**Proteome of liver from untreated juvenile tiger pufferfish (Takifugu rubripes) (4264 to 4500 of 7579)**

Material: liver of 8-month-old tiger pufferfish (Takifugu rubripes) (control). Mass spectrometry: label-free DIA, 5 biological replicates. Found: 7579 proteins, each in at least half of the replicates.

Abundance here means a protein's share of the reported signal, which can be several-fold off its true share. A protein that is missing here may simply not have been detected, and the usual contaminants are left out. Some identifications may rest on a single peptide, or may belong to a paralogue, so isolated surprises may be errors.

kri1 (Protein KRI1 homolog): 12 ppm; A0A3B5K875 (TBC1 domain family, member 15): 12 ppm; A0A674P6Z7 (Negative elongation factor complex member C/D): 12 ppm; A0A674MT55 (Cullin 4A): 12 ppm; alkbh5 (RNA demethylase ALKBH5): 12 ppm; ahctf1 (AT-hook containing transcription factor 1): 12 ppm; fryl (FRY like transcription coactivator): 12 ppm; LOC101062562 (TLRS5): 12 ppm, found in 4 of 5; ZFYVE1 (Zinc finger FYVE domain-containing protein 1-like): 12 ppm; kank2 (KN motif and ankyrin repeat domain-containing protein 2): 12 ppm; LOC105417006 (Si:ch73-173p19.1): 12 ppm; npl (N-acetylneuraminate lyase): 12 ppm; klc1a (Kinesin light chain): 12 ppm; RBSN (Rabenosyn, RAB effector): 12 ppm; cd2ap (CD2 associated protein): 12 ppm; rbm19 (RNA binding motif protein 19): 12 ppm; LOC101067506 (Glypican-1): 12 ppm; A0A674MSW3 (Ig-like domain-containing protein): 12 ppm; RALGAPB (Ral GTPase activating protein non-catalytic beta subunit): 12 ppm; H2RL38 (Transmembrane protein 126A): 12 ppm; ESYT1 (Extended synaptotagmin-like protein 1a): 12 ppm; polr2g (DNA-directed RNA polymerase subunit): 12 ppm, found in 4 of 5; LOC101077711 (Protein saal1): 12 ppm; LOC101073756 (Ribosomal protein S6 kinase): 12 ppm; TRAPPC9 (Trafficking protein particle complex 9): 12 ppm; A0A674MH46 (Golgi brefeldin A resistant guanine nucleotide exchange factor 1): 12 ppm; H2SGL9 (Nucleolar protein 10): 12 ppm; LOC101070754 (Zinc finger protein 706-like): 12 ppm; cpsf4 (Cleavage and polyadenylation specificity factor subunit 4): 12 ppm.
trmt61b (tRNA (adenine(58)-N(1))-methyltransferase): 12 ppm; cd74 (CD74 molecule): 12 ppm; A0A3B5KH18 (Nuclear transcription factor Y subunit beta): 12 ppm; macc1 (MET transcriptional regulator MACC1): 12 ppm; LOC101074263 (Serum amyloid P-component-like): 12 ppm; d2hgdh (D-2-hydroxyglutarate dehydrogenase, mitochondrial): 12 ppm; tmem192 (Transmembrane protein 192): 12 ppm; A0A3B5K1G6 (C-terminal binding protein 2a): 12 ppm, found in 4 of 5; brap (BRCA1 associated protein): 12 ppm; ARHGEF6 (Rac/Cdc42 guanine nucleotide exchange factor (GEF) 6): 12 ppm; maip1 (Matrix AAA peptidase interacting protein 1): 12 ppm; A0A674NEU0 (E3 ubiquitin protein ligase): 12 ppm; A0A674MT89 (Tyrosine-protein kinase): 12 ppm; A0A3B5K602 (Ig-like domain-containing protein): 12 ppm; snip1 (FHA domain-containing protein): 12 ppm; frg1 (Protein FRG1): 12 ppm; rpap3 (RNA polymerase II-associated protein 3): 12 ppm; A0A674MUP8 (NACHT domain-containing protein): 12 ppm; A0A3B5KJ54 (Chromosome 16 open reading frame 70): 12 ppm; A0A674P8M4 (Testis expressed 10): 12 ppm, found in 4 of 5; COL12A1 (Collagen, type XII, alpha 1a): 12 ppm; rab32 (Ras-related protein Rab): 12 ppm; OMA1 (Metalloendopeptidase OMA1, mitochondrial): 12 ppm, found in 4 of 5; ALOXE3 (Hydroperoxide isomerase ALOXE3-like): 12 ppm; mtfr1l (Mitochondrial fission regulator): 12 ppm; Eap30 (Vacuolar-sorting protein SNF8): 12 ppm; spout1 (SPOUT domain containing methyltransferase 1): 12 ppm; LOC101078216 (Gamma-taxilin-like): 12 ppm; icmt (Protein-S-isoprenylcysteine O-methyltransferase): 12 ppm.
ecsit (Evolutionarily conserved signaling intermediate in Toll pathway, mitochondrial): 12 ppm; klhl36 (Kelch-like protein 36): 12 ppm; LOC101068848 (Cytoplasmic polyadenylation element-binding protein 4-like): 12 ppm; PEA15 (Astrocytic phosphoprotein PEA-15): 12 ppm; ARFGEF2 (Brefeldin A-inhibited guanine nucleotide-exchange protein 2-like): 12 ppm; A0A674MT40 (Ig-like domain-containing protein): 12 ppm; A0A674MFL5 (Apoptotic peptidase activating factor 1): 12 ppm; HD (Histone deacetylase 1): 12 ppm; TMEM70 (Transmembrane protein 70): 12 ppm; spg21 (Maspardin): 12 ppm; lnpep (Leucyl and cystinyl aminopeptidase): 12 ppm; fam20b (FAM20B): 12 ppm; A0A674MT53 (Phosphatidylinositol binding clathrin assembly protein a): 12 ppm; csnk1d (non-specific serine/threonine protein kinase): 12 ppm; LOC101074340 (Suppressor of tumorigenicity 14 protein homolog): 12 ppm; MYO1E (Myosin IE): 11 ppm; ormdl2 (ORM1-like protein): 11 ppm; A0A3B5KAL6 (Retinoic acid induced 14): 11 ppm; nfu1 (NFU1 iron-sulfur cluster scaffold homolog, mitochondrial): 11 ppm; LOC101064166 (Rho-related GTP-binding protein RhoA-B-like): 11 ppm, found in 4 of 5; LOC101064069 (Cytochrome P450 2F2-like): 11 ppm, found in 4 of 5; rtn4ip1 (Reticulon 4 interacting protein 1): 11 ppm; LOC101075900 (AFG3-like protein 1): 11 ppm; vps36 (Vacuolar protein-sorting-associated protein 36): 11 ppm; fggy (FGGY carbohydrate kinase domain containing): 11 ppm; A0A674PFD3 (K Homology domain-containing protein): 11 ppm; CHMP6 (Charged multivesicular body protein 6): 11 ppm; atg101 (Autophagy-related protein 101): 11 ppm; ARHGEF2 (Rho guanine nucleotide exchange factor 2-like): 11 ppm.
prpf18 (Pre-mRNA-splicing factor 18): 11 ppm; cog6 (Conserved oligomeric Golgi complex subunit 6): 11 ppm; LOC101076213 (Golgin A7): 11 ppm; PTPN9 (protein-tyrosine-phosphatase): 11 ppm; c20h1orf52 (Chromosome 20 C1orf52 homolog): 11 ppm; pcna (Proliferating cell nuclear antigen): 11 ppm; PITPNC1 (Phosphatidylinositol transfer protein cytoplasmic 1): 11 ppm; spag7 (Sperm-associated antigen 7 homolog): 11 ppm; LOC101064687 (NFU1 iron-sulfur cluster scaffold homolog, mitochondrial): 11 ppm; YY1 (Transcriptional repressor protein YY1-like): 11 ppm; LOC101063214 (Vitronectin): 11 ppm; man1a2 (alpha-1,2-Mannosidase): 11 ppm; LOC101062052 (C1q domain-containing protein): 11 ppm; ube4b (Ubiquitination factor E4B): 11 ppm; KLHL25 (Ectodermal-neural cortex 2): 11 ppm; ube2ka (E2 ubiquitin-conjugating enzyme): 11 ppm; chd2 (DNA helicase): 11 ppm; SOD3 (Superoxide dismutase): 11 ppm; DAGLB (sn-1-specific diacylglycerol lipase): 11 ppm; GNA13 (Guanine nucleotide-binding protein subunit alpha-13): 11 ppm; cog4 (Conserved oligomeric Golgi complex subunit 4): 11 ppm; LOC445940 (Coagulation factor VIIi): 11 ppm, found in 4 of 5; agpat5 (1-acylglycerol-3-phosphate O-acyltransferase 5 (lysophosphatidic acid acyltransferase, epsilon)): 11 ppm; A0A674N1K6 (Microtubule-associated protein 1Sa): 11 ppm; PXN (Paxillin-like): 11 ppm; bckdk (Protein-serine/threonine kinase): 11 ppm; USP8 (ubiquitinyl hydrolase 1): 11 ppm; snrpc (U1 small nuclear ribonucleoprotein C): 11 ppm; stx5 (Syntaxin 5): 11 ppm.
LOC101064791 (Retinoblastoma binding protein 6): 11 ppm; efr3a (EFR3 homolog A): 11 ppm; ATE1 (Arginyl-tRNA--protein transferase 1): 11 ppm; HCK (Tyrosine-protein kinase): 11 ppm; synj1 (phosphoinositide 5-phosphatase): 11 ppm; rae1 (Rae1 protein homolog): 11 ppm; A0A674NA62 (NF-kappa-B essential modulator): 11 ppm; gsdme (Gasdermin E): 11 ppm; LOC101078265 (Torsin-1A-interacting protein 2-like): 11 ppm; cmtr1 (Cap-specific mRNA (nucleoside-2'-O-)-methyltransferase 1): 11 ppm; acp7 (Purple acid phosphatase): 11 ppm; H2V2I5 (Spermine synthase): 11 ppm, found in 3 of 5; elovl5 (Elongation of very long chain fatty acids protein): 11 ppm; fbln5 (Fibulin-5): 11 ppm; LOC101074430 (Tyrosine-protein kinase receptor): 11 ppm; LOC101073004 (GTPase IMAP family member 4-like): 11 ppm; A0A3B5KDV9 (Mediator of RNA polymerase II transcription subunit 14): 11 ppm; H2TBM5 (PHD-type domain-containing protein): 11 ppm; slc20a2 (Phosphate transporter): 11 ppm; PIP4K2B (Phosphatidylinositol-5-phosphate 4-kinase type 2 beta): 11 ppm; acsl5 (Long-chain-fatty-acid--CoA ligase): 11 ppm, found in 4 of 5; LOC101070696 (Leucine-rich repeat-containing protein 17-like): 11 ppm; ralbp1 (RalA binding protein 1): 11 ppm; A0A3B5KG20 (Structural maintenance of chromosomes 3): 11 ppm; ccdc115 (Coiled-coil domain containing 115): 11 ppm; INPP5A (inositol-polyphosphate 5-phosphatase): 11 ppm; gclc (Glutamate--cysteine ligase): 11 ppm; SH3GLB2 (Endophilin-B2): 11 ppm; cars2 (cysteine--tRNA ligase): 11 ppm.
CHD4 (DNA helicase): 11 ppm; eloa (Elongin A): 11 ppm; LOC101066108 (MOB kinase activator 1B-like): 11 ppm; nup43 (Nucleoporin 43): 11 ppm; LOC101065968 (Transcription initiation factor IIF subunit alpha): 11 ppm; exosc5 (Exosome component 5): 11 ppm; ndufb11 (NADH dehydrogenase [ubiquinone] 1 beta subcomplex subunit 11, mitochondrial): 11 ppm, found in 4 of 5; LOC101063059 (Ras-interacting protein 1): 11 ppm; usp4 (Ubiquitin carboxyl-terminal hydrolase 4): 11 ppm; LOC101077398 (Transmembrane emp24 domain-containing protein 1): 11 ppm; A0A674P976 (WD repeat domain 92): 11 ppm; PNPLA8 (Patatin-like phospholipase domain containing 8): 11 ppm; H2RM54 (Vitellogenin domain-containing protein): 11 ppm; bet1l (BET1-like protein): 11 ppm, found in 4 of 5; slc25a46 (Solute carrier family 25 member 46): 11 ppm; A0A674MJV2 (DNA-damage regulated autophagy modulator 1): 11 ppm; ints3 (Integrator complex subunit 3): 11 ppm; pex3 (Peroxisomal assembly protein PEX3): 11 ppm; acap2 (Arf-GAP with coiled-coil, ANK repeat and PH domain-containing protein): 11 ppm; dph1 (2-(3-amino-3-carboxypropyl)histidine synthase subunit 1): 11 ppm; snrnp27 (U4/U6.U5 small nuclear ribonucleoprotein 27 kDa protein): 11 ppm; LOC101076201 (Insulin-like growth factor 2 mRNA-binding protein 3): 11 ppm; kif1a (Kinesin family member 1A): 11 ppm; ret (Proto-oncogene tyrosine-protein kinase receptor Ret): 11 ppm; A0A674NH24 (Tetraspanin): 11 ppm; ttc4 (proline--tRNA ligase): 11 ppm; ppp1r37 (Protein phosphatase 1 regulatory subunit 37): 11 ppm; las1l (LAS1 like ribosome biogenesis factor): 11 ppm; atp6v1f (V-type proton ATPase subunit F): 11 ppm.
LOC101070194 (DnaJ homolog subfamily B member 1-like): 11 ppm; nek7 (NEK6-subfamily protein kinase): 11 ppm; LOC101063456 (Microtubule-associated protein RP/EB family member 3): 11 ppm; ptpra (Receptor-type tyrosine-protein phosphatase alpha): 11 ppm; smyd4 (SET and MYND domain-containing protein 4): 11 ppm; poglut2 (Protein O-glucosyltransferase 2): 11 ppm; siat4 (CMP-N-acetylneuraminate-beta-galactosamide-alpha-2,3-sialyltransferase 1): 11 ppm; serpinf1 (Serpin domain-containing protein): 11 ppm; pawr (Pro-apoptotic WT1 regulator): 11 ppm; H2UNP6 (Ribonuclease H2 subunit B): 11 ppm; A0A674MSM7 (Achalasia, adrenocortical insufficiency, alacrimia): 11 ppm; cog3 (Conserved oligomeric Golgi complex subunit 3): 11 ppm; A0A674MAH5 (Solute carrier family 35 member B1): 11 ppm; A0A674NTI6 (Protein rogdi homolog): 11 ppm; tfip11 (Tuftelin-interacting protein 11): 11 ppm; H2UD51 (Mitochondrial ribosomal protein L41): 11 ppm; micu1 (Calcium uptake protein 1, mitochondrial): 11 ppm; mcrip2 (MAPK regulated corepressor interacting protein 2): 11 ppm; ubap2l (Ubiquitin associated protein 2 like): 11 ppm; LOC105419223 (Ribonuclease P protein subunit p30-like): 11 ppm; LOC101079301 (Phosphatase and actin regulator 4): 11 ppm; H2V4M2 (Calponin-homology (CH) domain-containing protein): 11 ppm; usp45 (Ubiquitin carboxyl-terminal hydrolase): 11 ppm; LOC101062852 (Glucocorticoid receptor): 11 ppm; SLC44A2 (Choline transporter-like protein): 11 ppm; ube2z (Ubiquitin-conjugating enzyme E2 Z): 11 ppm; LOC101074126 (Transmembrane protease serine 4-like): 11 ppm; DOCK9 (Dedicator of cytokinesis 9): 11 ppm; LOC101062688 (Protein DEK-like): 11 ppm.
LOC101061227 (Tetratricopeptide repeat protein 13-like): 11 ppm; LOC101065615 (Interferon regulatory factor 2-binding protein 2-A-like): 11 ppm; USP19 (ubiquitinyl hydrolase 1): 11 ppm; ZFR2 (Zinc finger RNA-binding protein): 11 ppm; LOC101066528 (Niban-like protein 1): 11 ppm; emc9 (ER membrane protein complex subunit 9): 11 ppm, found in 4 of 5; LOC101072186 (Solute carrier family 22 member 2): 11 ppm; H2UM47 (Protein LYRIC): 11 ppm, found in 3 of 5; Tmc7 (Transmembrane channel-like protein): 11 ppm; LOC101066070 (Serine hydrolase like): 11 ppm; H2RMK4 (Receptor expression-enhancing protein): 11 ppm; hint1 (Adenosine 5'-monophosphoramidase HINT1): 11 ppm; LOC101063169 (Protein MTSS 2-like): 11 ppm; QTRT1 (Queuine tRNA-ribosyltransferase catalytic subunit 1): 11 ppm; p4ha2 (procollagen-proline 4-dioxygenase): 11 ppm; ELP1 (Elongator complex protein 1): 11 ppm; LOC101071456 (CSC1-like protein 1): 11 ppm; CRTAC-2 (Cartilage acidic protein 2): 11 ppm; LOC101074428 (mitogen-activated protein kinase): 11 ppm; DNAJB2 (DnaJ heat shock protein family (Hsp40) member B2): 11 ppm; LOC101078914 (Proline dehydrogenase): 11 ppm; cap2 (Adenylyl cyclase-associated protein): 11 ppm; H2SLJ0 (Cleavage and polyadenylation-specific factor 3-like protein): 11 ppm; ARFGEF1 (ADP ribosylation factor guanine nucleotide exchange factor 1): 11 ppm; naxd (ATP-dependent (S)-NAD(P)H-hydrate dehydratase): 11 ppm; SNX18 (Sorting nexin): 11 ppm; LOC101063464 (Musashi RNA binding protein 2): 11 ppm; ash2l (ASH2 like, histone lysine methyltransferase complex subunit): 11 ppm; LOC115247544 (Uncharacterized LOC115247544): 11 ppm.
LOC101078824 (sphinganine-1-phosphate aldolase): 11 ppm; atp23 (Mitochondrial inner membrane protease ATP23): 11 ppm; creld2 (Cysteine rich with EGF like domains 2): 11 ppm; oxa1l (OXA1L mitochondrial inner membrane protein): 11 ppm; slu7 (Pre-mRNA-splicing factor SLU7): 11 ppm.